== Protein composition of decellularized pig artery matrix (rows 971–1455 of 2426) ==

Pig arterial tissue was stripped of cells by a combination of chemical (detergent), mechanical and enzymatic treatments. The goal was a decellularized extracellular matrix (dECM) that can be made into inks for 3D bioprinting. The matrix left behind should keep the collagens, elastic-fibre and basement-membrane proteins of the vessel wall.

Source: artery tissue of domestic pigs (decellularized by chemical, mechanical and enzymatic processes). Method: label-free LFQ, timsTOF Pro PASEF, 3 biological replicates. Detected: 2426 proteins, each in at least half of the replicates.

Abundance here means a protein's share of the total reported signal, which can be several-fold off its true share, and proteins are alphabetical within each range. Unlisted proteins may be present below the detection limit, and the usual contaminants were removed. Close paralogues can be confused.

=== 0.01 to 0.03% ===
LRRcap domain-containing protein (A0A287A8X8); Alkylglycerone-phosphate synthase (A0A287BCV1); Complement component C9 (A0A287BH90); Nesprin-1 (A0A480HMV6); C-type mannose receptor 2 (A0A480TZF6); Neuroblast differentiation-associated protein AHNAK isoform X1 (A0A480Z467); SUN domain-containing protein 1 isoform c (A0A481DAD0); Pyruvate dehydrogenase phosphatase regulatory subunit, mitochondrial isoform 1 (A0A4X1ST78); Transmembrane 9 superfamily member (A0A4X1SW83); Aldolase_II domain-containing protein (A0A4X1SWJ4); NADH dehydrogenase [ubiquinone] flavoprotein 1, mitochondrial (A0A4X1SZP7); apyrase (A0A4X1TRV4); Phosphoinositide phospholipase C (A0A4X1TUE7); Glyoxalase domain-containing protein 4 (A0A4X1TY74); V-crk sarcoma virus CT10 oncogene-like protein isoform a (A0A4X1U100); COP9 signalosome complex subunit 1 isoform 3 (A0A4X1U8Q8); GDP-4-keto-6-deoxy-D-mannose-3,5-epimerase-4-reductase (A0A4X1UVP1); Cytoplasmic dynein 1 intermediate chain 2 isoform 4 (A0A4X1VH50); ATP-dependent dihydroxyacetone kinase (A0A4X1VMV0); Peroxidase (A0A5G2Q8S2); Acyl-CoA synthetase family member 2, mitochondrial isoform 2 (A0A5G2QGQ5); Splicing factor 3B subunit 2 (A0A5G2QLQ9); Protein diaphanous homolog 1 isoform 1-like (A0A5G2QRI9); Alpha-1,4-N-acetylglucosaminyltransferase (A4GALT); Uncharacterized protein (ABCE1).
Uncharacterized protein (ABI3BP); Uncharacterized protein (ACAA1); Medium-chain specific acyl-CoA dehydrogenase, mitochondrial (ACADM); Uncharacterized protein (ACAT1); Uncharacterized protein (ACOT9); Uncharacterized protein (ACTN2); NTR domain-containing protein (ADAMTSL5); RPN13_C domain-containing protein (ADRM1); Uncharacterized protein (AHNAK); Aminoacyl tRNA synthase complex-interacting multifunctional protein 2 (AIMP2); Delta-1-pyrroline-5-carboxylate synthase (ALDH18A1); Multifunctional fusion protein (ALDH4A1); AP complex subunit beta (AP1B1); AP complex subunit sigma (AP2S1); AP-3 complex subunit delta (AP3D1); PRA1 family protein 3 (ARL6IP5); Sodium/potassium-transporting ATPase subunit alpha (atp1a1); Sodium/potassium-transporting ATPase subunit beta-1 (ATP1B1); V-type proton ATPase subunit (ATP6V0D1); Vacuolar proton pump subunit B (ATP6V1B2); V-type proton ATPase subunit H (ATP6V1H); Ataxin-10 (ATXN10); Transket_pyr domain-containing protein (BCKDHB); Biliverdin reductase A (BLVRA); AB hydrolase-1 domain-containing protein (BPHL).
WD_REPEATS_REGION domain-containing protein (BUB3); RAB7A interacting MON1-CCZ1 complex subunit 1 (C16H5orf51); UPF0696 protein C11orf68 isoform 2 (C2H11orf68); Cilia- and flagella-associated protein 418 (C4H8orf37); Complement component C7 (C7); Aspartate carbamoyltransferase (CAD); Caprin-1 isoform 1 (CAPRIN1); ATP-dependent (S)-NAD(P)H-hydrate dehydratase (CARKD); Monocyte differentiation antigen CD14 (CD14); CD58 antigen (CD58); Tetraspanin (CD81); Hsp90 chaperone protein kinase-targeting subunit (CDC37); Uncharacterized protein (CELF2); Glyco_18 domain-containing protein (CHID1); CCHC-type zinc finger, nucleic acid binding protein (CNBP); Cytosolic non-specific dipeptidase isoform X1 (CNDP2); C1q domain-containing protein (COL8A1); COP9 signalosome complex subunit 4 (COPS4); COP9 signalosome complex subunit 6 (COPS6); Coronin (CORO2B); Cytochrome c oxidase subunit 1 (COX1); Cytochrome c oxidase subunit 4 isoform 1, mitochondrial (COX4I1); Peptidase_M14 domain-containing protein (CPB2); Uncharacterized protein (CRKL); Tyrosine-protein kinase (CSK).
Protein kinase domain-containing protein (CSNK2A1); Uncharacterized protein (CTBP1); Cathepsin B (CTSB); CULLIN_2 domain-containing protein (CUL1); CULLIN_2 domain-containing protein (CUL4B); Cytochrome b5 heme-binding domain-containing protein (CYB5B); Uncharacterized protein (DAAM1); Acyl-CoA-binding protein (DBI); ADF-H domain-containing protein (DBNL); Dynactin subunit 2 (DCTN2); RNA helicase (DDX19B); Uncharacterized protein (DECR1); Trans-1,2-dihydrobenzene-1,2-diol dehydrogenase (DHDH); RNA helicase (DHX15); Dihydrolipoyllysine-residue succinyltransferase component of 2-oxoglutarate dehydrogenase complex, mitochondrial (DLST); Uncharacterized protein (DNAJB4); DnaJ homolog subfamily C member 10 (DNAJC10); J domain-containing protein (DNAJC13); Uncharacterized protein (DOCK7); Uncharacterized protein (DPP7); Dynein light chain (DYNLL1); Uncharacterized protein (DYNLT3); Uncharacterized protein (EEF1D); 116 kDa U5 small nuclear ribonucleoprotein component (EFTUD2); Enoyl-CoA hydratase (EHHADH).
NTP_transferase domain-containing protein (EIF2B3); Protein-synthesizing GTPase (EIF2S3); Eukaryotic translation initiation factor 3 subunit B (EIF3B); Eukaryotic translation initiation factor 3 subunit H (EIF3H); Eukaryotic translation initiation factor 3 subunit I (EIF3I); Eukaryotic translation initiation factor 3 subunit L (EIF3L); Eukaryotic translation initiation factor 4H (EIF4H); Ubiquitin-like domain-containing protein (ELOB); Elongin-C (ELOC); LEM domain-containing protein (EMD); Uncharacterized protein (EML1); Echinoderm microtubule-associated protein-like 2 isoform 2 (EML2); Aminopeptidase (ERAP2); Uncharacterized protein (ERGIC1); Uncharacterized protein (ESYT2); Electron transfer flavoprotein subunit beta (ETFB); Electron transfer flavoprotein-ubiquinone oxidoreductase (ETFDH); Importin-5 isoform X1 (F1RP44); N-terminal kinase-like protein isoform B (F1RRK0); Tubulin tyrosine ligase like 12 (F1SJR7); Rho guanine nucleotide exchange factor 17 (F1SUT6); 60S ribosomal protein L8 (F2Z567); Fumarylacetoacetase (FAH); Uncharacterized protein (FAM98A); Fibrinogen-like protein 2 (FGL2).
Peptidylprolyl isomerase (FKBP10); Peptidylprolyl isomerase (FKBP3); Peptidylprolyl isomerase (FKBP4); Peptidylprolyl isomerase (FKBP5); Glucosidase, alpha (GAA); Galactose mutarotase (GALM); Polypeptide N-acetylgalactosaminyltransferase (GALNT2); Diadenosine tetraphosphate synthetase (GARS1); Glycine amidinotransferase, mitochondrial (GATM); 1,4-alpha-glucan branching enzyme (GBE1); TOG domain-containing protein (GCN1); GTP-binding protein (GEM); Glutamine--fructose-6-phosphate transaminase (isomerizing) (GFPT1); Gap junction alpha-1 protein (GJA1); Beta-galactosidase (GLB1); Glutaredoxin-3 (GLRX3); Uncharacterized protein (GLT8D1); Guanine nucleotide-binding protein G(I) subunit alpha-1 isoform 1 (GNAI1); WD_REPEATS_REGION domain-containing protein (GNB4); Uncharacterized protein (GPC6); Phospholipid hydroperoxide glutathione peroxidase (GPX4); Uncharacterized protein (GRHPR); Glutathione-disulfide reductase (GSR); Glutathione S-transferase (GSTM3); Histidine--tRNA ligase, cytoplasmic (HARS1).
Histone deacetylase 1 (HDAC1); Heme-binding protein 1 (HEBP1); Uncharacterized protein (HEBP2); Beta-hexosaminidase (HEXA); 3-hydroxyisobutyryl-CoA hydrolase, mitochondrial (HIBCH); Heterogeneous nuclear ribonucleoprotein H2 (HNRNPH2); Uncharacterized protein (HTRA3); Uncharacterized protein (HYOU1); Isocitrate dehydrogenase (IDH3B); Inhibitor of carbonic anhydrase (INHCA); Uncharacterized protein (IQGAP2); Isochorismatase domain-containing protein (ISOC1); Uncharacterized protein (ITGA8); Inter-alpha-trypsin inhibitor heavy chain H1 (ITIH1); Butyryl-CoA dehydrogenase (IVD); Uncharacterized protein (JCHAIN); Mannosyl-oligosaccharide glucosidase (K7N7E7); Prolow-density lipoprotein receptor-related protein 1 preproprotein (K9IVL7); Lysine--tRNA ligase (KARS1); Kinectin isoform d (KTN1); Cysteine-S-conjugate beta-lyase 2 (KYAT3); T-complex protein 1 subunit epsilon (L7PBE6); Lipase maturation factor (LMF2); Tubulin alpha chain (LOC100127131); H15 domain-containing protein (LOC100516295).
Cytochrome b-c1 complex subunit Rieske, mitochondrial (LOC100522678); Cytochrome c domain-containing protein (LOC100525869); von Willebrand factor A domain containing 1 (LOC100525876); Carbonyl reductase (NADPH) (LOC100622246); Thymopoietin (LOC100622780); LUC7 like 2, pre-mRNA splicing factor (LOC102162486); Cytochrome P450 (LOC102165015); Eukaryotic translation initiation factor 3 subunit C (LOC110260088); Lon protease homolog, mitochondrial (LONP1); Lysozyme C-3 (LYZ); Uncharacterized protein (M6PR); APC-binding protein EB1 (MAPRE1); Methionine--tRNA ligase, cytoplasmic (MARS1); Uncharacterized protein (MBNL1); DNA replication licensing factor MCM7 (MCM7); Methyl-CpG-binding protein 2 (MECP2); Uncharacterized protein (MEGF6); Methionine aminopeptidase 2 (METAP2); Lactadherin (MFGE8); Microsomal glutathione S-transferase 3 (MGST3); Mitochondrial pyruvate carrier (MPC2); Methylthioribose-1-phosphate isomerase (MRI1); Uncharacterized protein (MYO1B); Uncharacterized protein (MYOZ2); Alpha-galactosidase (NAGA).
Uncharacterized protein (NBEAL1); Nicalin (NCLN); Complex I-B16.6 (NDUFA13); Epimerase domain-containing protein (NDUFA9); Complex I-30kD (NDUFS3); NADH dehydrogenase [ubiquinone] flavoprotein 2, mitochondrial (NDUFV2); Protein kinase domain-containing protein (NEK7); Protein kinase domain-containing protein (NEK9); Nexilin isoform X1 (NEXN); PH domain-containing protein (NIBAN2); Uncharacterized protein (NPTN); GTPase NRas (NRAS); Vesicle-fusing ATPase (NSF); Nucleobindin-1 (NUCB1); Nudix hydrolase domain-containing protein (NUDT5); Uncharacterized protein (NUP205); 2-5 oligoadenylate synthase (OAS2); Obg-like ATPase 1 (OLA1); Oxysterol-binding protein (OSBP); Ubiquitin thioesterase (OTUB1); Serine/threonine-protein kinase OSR1 (OXSR1); Procollagen-proline 3-dioxygenase (P3H1); Platelet-activating factor acetylhydrolase IB subunit gamma (PAFAH1B3); 4-phosphopantetheine phosphatase (PANK4); 3-phosphoadenosine-5-phosphosulfate synthase (PAPSS1).
Propionyl-CoA carboxylase alpha chain, mitochondrial (PCCA); GPI inositol-deacylase (PGAP1); Phosphoacetylglucosamine mutase (PGM3); Uncharacterized protein (PGP); D-3-phosphoglycerate dehydrogenase (PHGDH); Procollagen-lysine 5-dioxygenase (PLOD1); Uncharacterized protein (PON2); NADPH--cytochrome P450 reductase (POR); Protein phosphatase methylesterase 1 (PPME1); Serine/threonine-protein phosphatase (PPP1CC); 5'-AMP-activated protein kinase catalytic subunit alpha-1 (PRKAA1); cAMP-dependent protein kinase catalytic subunit alpha (PRKACA); Uncharacterized protein (PRKAR2B); Protein kinase C delta type (PRKCD); cGMP-dependent protein kinase (PRKG1); PRP19/PSO4 homolog (PRPF19); Ribose-phosphate diphosphokinase (PRPS2); NTPase_I-T domain-containing protein (PRRC1); Proteasome subunit alpha type (PSMA2); Proteasome subunit beta (PSMB8); 26S proteasome non-ATPase regulatory subunit 2 (PSMD2); PCI domain-containing protein (PSMD3); MPN domain-containing protein (PSMD7); Proteasome activator complex subunit 2 (PSME2); Paraspeckle component 1 (PSPC1).
Non-specific protein-tyrosine kinase (PTK2); 60 kDa poly(U)-binding-splicing factor (PUF60); Transcriptional activator protein Pur-beta (PURB); Uncharacterized protein (PZP); Sulfhydryl oxidase (QSOX1); Uncharacterized protein (RAB10); Ras-related protein Rab-18 (RAB18); Ras-related protein Rab-1A (RAB1A); Ras-related protein Rab-23 (RAB23); Uncharacterized protein (RAB35); Ras-related protein Rab-5A (RAB5A); RanBD1 domain-containing protein (RANBP1); Uncharacterized protein (RAP1B); Histone-binding protein RBBP4 (RBBP4); RNA-binding protein 14 isoform 1 (RBM14); Uncharacterized protein (RBM39); Retinol-binding protein 4 (RBP4); Receptor expression-enhancing protein (REEP5); Transcription factor p65 isoform 1 (RELA); Rho-related GTP-binding protein RhoG (RHOG); Ribonuclease 4 (RNASE4); Replication protein A subunit (RPA1); Ribosomal protein (RPL10A); Uncharacterized protein (RPL13); 60S ribosomal protein L13a (RPL13A).
Large ribosomal subunit protein eL22 (RPL22); TRASH domain-containing protein (RPL24); 60S ribosomal protein L27a (RPL27A); Large ribosomal subunit protein eL32 (RPL32); 60S ribosomal protein L38 (RPL38); Regulation of nuclear pre-mRNA domain-containing protein 1B isoform X1 (RPRD1B); Small ribosomal subunit protein eS12 (RPS12); Small ribosomal subunit protein uS15 (RPS13); 40S ribosomal protein S15a (RPS15A); Small ribosomal subunit protein eS17 (RPS17); Small ribosomal subunit protein eS19 (RPS19); Uncharacterized protein (SEC24C); Septin-type G domain-containing protein (SEPTIN10); Uncharacterized protein (SET); Uncharacterized protein (SF3B4); Secreted frizzled-related protein 1 (SFRP1); Sarcoglycan delta (SGCD); MHC class I antigen (SLA-1); MHC class II DR-alpha (SLA-DR-alpha); Uncharacterized protein (SLC25A1); Uncharacterized protein (SLC25A13); Uncharacterized protein (SMU1); Small nuclear ribonucleoprotein Sm D3 (SNRPD3); Sorting nexin-17 (SNX17); PX domain-containing protein (SNX2).
Uncharacterized protein (SNX27); Vps5 domain-containing protein (SNX6); Microsomal signal peptidase 25 kDa subunit (SPCS2); Uncharacterized protein (SRI); Lupus La protein (SSB); Signal transducer and activator of transcription (STAT5A); Activated RNA polymerase II transcriptional coactivator p15 (SUB1); Uncharacterized protein (SUSD2); PH domain-containing protein (SWAP70); Uncharacterized protein (SYNPO); Tapasin (TAPBP); Very-long-chain enoyl-CoA reductase (TECR); WD_REPEATS_REGION domain-containing protein (THOC6); Thimet oligopeptidase (THOP1); Thy-1 cell surface antigen (THY1); Mitochondrial import inner membrane translocase subunit TIM50 (TIMM50); Transmembrane 9 superfamily member (TM9SF2); GOLD domain-containing protein (TMED9); Thioredoxin domain-containing protein (TMX3); Thioredoxin domain-containing protein (TMX4); CUE domain-containing protein (TOLLIP); Peptidase S53 domain-containing protein (TPP1); Translationally-controlled tumor protein (TPT1); Thioredoxin-disulfide reductase (TrxR1); NEDD8-activating enzyme E1 catalytic subunit (UBA3).
Uncharacterized protein (UBQLN1); UDP-glucose glycoprotein glucosyltransferase 1 (UGGT1); OMPdecase (UMPS); Uncharacterized protein (UPF1); Uroporphyrinogen decarboxylase (UROD); General vesicular transport factor p115 (USO1); V-SNARE coiled-coil homology domain-containing protein (VAMP3); Valyl-tRNA synthetase (VARS1); WH1 domain-containing protein (VASP); Vitamin-K-epoxide reductase (warfarin-sensitive) (VKORC1); Vacuolar protein sorting-associated protein 11 homolog (VPS11); Vacuolar protein sorting-associated protein 29 (VPS29); Vesicle-fusing ATPase (VPS4B); Uncharacterized protein (WASHC4); Uncharacterized protein (XPNPEP1); Exportin-T (XPOT); Tyrosine--tRNA ligase (YARS1); Uncharacterized protein (YWHAG).

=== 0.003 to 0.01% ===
Bifunctional epoxide hydrolase 2 isoform a (A0A480NBS2); Protein NipSnap homolog 3A isoform 1 (A0A480TU09); Wolframin (A0A4X1SKK0); Ig-like domain-containing protein (A0A4X1VCJ3); Ribonucleoside-diphosphate reductase (A0A5G2QLB4); Nucleoporin 58 (A0A5G2QYG2); Protein phosphatase 1 regulatory subunit (A0A5G2R8E1); Short-chain-specific acyl-CoA dehydrogenase, mitochondrial (ACADS); Uncharacterized protein (ACAT2); Low molecular weight phosphotyrosine protein phosphatase (ACP1); Uncharacterized protein (ADAMTSL1); Uncharacterized protein (AIFM1); ADP-ribosylation factor 6 (ARF6); ADP-ribosylation factor-like protein 1 (ARL1); ATP synthase F1 subunit delta (ATP5F1D); ATP synthase subunit d, mitochondrial (ATP5PD); ATP synthase peripheral stalk subunit OSCP, mitochondrial (ATP5PO); Ig-like domain-containing protein (BSG); ADP-ribosyl cyclase/cyclic ADP-ribose hydrolase (BST1); MACPF domain-containing protein (C8A); VWFA domain-containing protein (CACNA2D1); Calcyclin-binding protein (CACYBP); Calumenin (CALU); Coactivator-associated arginine methyltransferase 1 (CARM1).
Uncharacterized protein (CAVIN3); Uncharacterized protein (CBX5); Uncharacterized protein (CD109); Non-specific serine/threonine protein kinase (CDC42BPA); Uncharacterized protein (CKAP4); Saposin B-type domain-containing protein (CNPY2); DUF3456 domain-containing protein (CNPY4); Uncharacterized protein (COL6A5); Uncharacterized protein (COLGALT1); Cytochrome c oxidase subunit 5B, mitochondrial (COX5B); Copine-2 (CPNE2); Uncharacterized protein (CRTAP); Casein kinase II subunit beta (CSNK2B); Uncharacterized protein (CTNND1); Cytochrome b5 (CYB5A); L-xylulose reductase isoform 1 (DCXR); SAP domain-containing protein (DEK); Diacylglycerol kinase alpha (DGKA); Uncharacterized protein (DST); Uncharacterized protein (EIF4G1); Elongator complex protein 3 (ELP3); Aminopeptidase (ERAP1); Endoplasmic reticulum resident protein 29 (ERP29); Exocyst complex component Sec8 (EXOC4).
V-type proton ATPase subunit a (F1S1D6); Flotillin-1 (FLOT1); Uncharacterized protein (FNDC3A); Glutamine amidotransferase class 1 domain containing 3 (GATD3A); Mannose-1-phosphate guanylyltransferase catalytic subunit beta (GMPPB); Glutathione S-transferase omega-1 (GSTO1); Guanylate cyclase (GUCY1A1); Beta-glucuronidase (GUSB); Histone H2A (H2AZ2); 4-hydroxy-2-oxoglutarate aldolase, mitochondrial (HOGA1); Heterochromatin protein 1-binding protein 3 (HP1BP3); Acyl-CoA synthetase family member 3, mitochondrial isoform X1 (I3LK72); Isoleucyl-tRNA synthetase (IARS2); IgG heavy chian constant region (IGHG5-1); Integrin_alpha2 domain-containing protein (ITGA5); Uncharacterized protein (ITIH3); ANK_REP_REGION domain-containing protein (KANK1); ER lumen protein-retaining receptor (KDELR1); Uncharacterized protein (KDSR); Carbonic anhydrase (LOC100153915); VLIG-type G domain-containing protein (LOC110255360); Protein transport protein sec16 (M3VHA5); Mannose-6-phosphate/insulin-like growth factor II receptor (m6p/igf2r); Myristoylated alanine-rich C-kinase substrate (MARCKS).
Uncharacterized protein (MASP2); Methionine adenosyltransferase 2 subunit beta (MAT2B); Uncharacterized protein (MCAM); Uncharacterized protein (MCCC1); Malic enzyme (ME2); Uncharacterized protein (MRC1); Uncharacterized protein (MSI2); Uncharacterized protein (MYDGF); NAC-A/B domain-containing protein (NACA); MIF4G domain-containing protein (NCBP1); NIPSNAP domain-containing protein (NIPSNAP2); Nucleoside diphosphate kinase (NME3); Cleavage and polyadenylation specificity factor subunit 5 (NUDT21); Nuclear pore complex protein Nup93 (NUP93); Nucleoredoxin (NXN); AIR carboxylase (PAICS); Paladin isoform X1 (PALD1); Protein disulfide-isomerase A5 (PDIA5); Membrane-associated progesterone receptor component 1 (PGRMC1); PIPK domain-containing protein (PIP4K2B); Phosphoinositide phospholipase C (PLCL1); Purine nucleoside phosphorylase (PNP); DNA-directed RNA polymerase subunit beta (POLR2B); Uncharacterized protein (PPID).
Serine/threonine-protein phosphatase 2A 55 kDa regulatory subunit B alpha isoform (PPP2R2A); Serine/threonine-protein phosphatase 2A 56 kDa regulatory subunit (PPP2R5D); Pyridoxal phosphate homeostasis protein (PROSC); Pribosyltran_N domain-containing protein (PRPS1); Proteasome subunit alpha type (PSMA1); AAA domain-containing protein (PSMC6); Tyrosine-protein phosphatase non-receptor type (PTPN11); Uncharacterized protein (RAB22A); Uncharacterized protein (RAB3GAP2); Uncharacterized protein (RAB8A); RNA-binding protein 4B (RBM4B); Uncharacterized protein (RCN3); Protein RER1 (RER1); Uncharacterized protein (RHEB); Regulator of microtubule dynamics protein 1 isoform X2 (RMDN1); Large ribosomal subunit protein eL21 (RPL21); Uncharacterized protein (RPL37A); 60S acidic ribosomal protein P1 (RPLP1); 40S ribosomal protein S14 (RPS14); Ribosomal_S7 domain-containing protein (RPS5); Ribosomal protein S6 kinase (RPS6KA3); POTRA domain-containing protein (SAMM50); DUF1731 domain-containing protein (SDR39U1); Uncharacterized protein (SEC24A).
SERPIN domain-containing protein (SERPIND1); Plasma protease C1 inhibitor (SERPING1); SF3b1 domain-containing protein (SF3B1); Epsilon-sarcoglycan (SGCE); Sorting nexin (SNX9); Sorbitol dehydrogenase (SORD); Protein kinase domain-containing protein (STK24); Uncharacterized protein (TAP1); TAR DNA-binding protein 43 (TARDBP); TBC1 domain family member 24 (TBC1D24); Uncharacterized protein (TIA1); DNA topoisomerase 2 (TOP2B); Uncharacterized protein (TRIM22); Uncharacterized protein (TRIP6); Component 3 of promoter of RISC (TSN); Gamma-tubulin complex component (TUBGCP3); Uncharacterized protein (TWF2); Thioredoxin domain-containing protein 12 (TXNDC12); UFM1-activating enzyme (UBA5); UTP--glucose-1-phosphate uridylyltransferase (UGP2); Protein Wnt (WNT5B); PKS_ER domain-containing protein (ZADH2).